Pleckstrin and Sec7 domain containing 2 (Psd2), Rattus norvegicus

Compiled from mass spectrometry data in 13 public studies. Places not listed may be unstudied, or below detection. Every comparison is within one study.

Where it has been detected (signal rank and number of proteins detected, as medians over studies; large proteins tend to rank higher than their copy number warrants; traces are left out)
- spinal cord | no. 1400 of 6700 (2 studies, 1200 to 1500)
- cerebellum molecular layer | no. 1800 of 5100 (1 study)
- frontal cortex | no. 2200 of 6700 (1 study)
- cerebellar white matter | no. 2000 of 4900 (1 study)
- medial prefrontal cortex | no. 2000 of 4500 (1 study)
- cortical neurons | no. 2100 of 4700 (1 study)
- hippocampus | no. 2700 of 5600 (5 studies, 1800 to 4200)
- trigeminal ganglion | no. 2500 of 4800 (1 study)
- nucleus accumbens | no. 3400 of 5900 (2 studies, 2200 to 4500)
- medial amygdala | no. 3000 of 4500 (1 study)